At3g17300 ((thale cress) hypothetical protein), Arabidopsis thaliana

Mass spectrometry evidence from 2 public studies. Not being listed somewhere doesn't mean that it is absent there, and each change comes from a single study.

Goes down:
  Arabidopsis thaliana Col-0 plants; carbon starvation vs control with carbon: 2.6x (n=4)
  Arabidopsis thaliana Col-0 plants; nitrogen starvation vs control with nitrogen: 2x (n=4)

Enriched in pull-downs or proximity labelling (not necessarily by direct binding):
  streptavidin-enriched biotinylated proteins from aerial parts of estradiol-induced transgenic Arabidopsis thaliana plants; MKK2-TurboID pull-down vs TurboID alone: quantified only in MKK2-TurboID (n=3)